Title: MG 14:1

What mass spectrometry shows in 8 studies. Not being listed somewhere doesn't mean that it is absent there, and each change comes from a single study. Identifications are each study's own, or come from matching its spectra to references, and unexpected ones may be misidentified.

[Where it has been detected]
- blood plasma (Homo sapiens) | 2 studies
- head (Drosophila melanogaster) | 1 study
- feces (Homo sapiens) | 1 study
- liver tumor (Mus musculus) | 1 study
- liver (Mus musculus) | 1 study
- cerebral cortex (Mus musculus) | 1 study
- feces (Mus musculus) | 1 study
- CD4+ T cells (Mus musculus) | 1 study
- feces (microbial community with Homo sapiens) | 1 study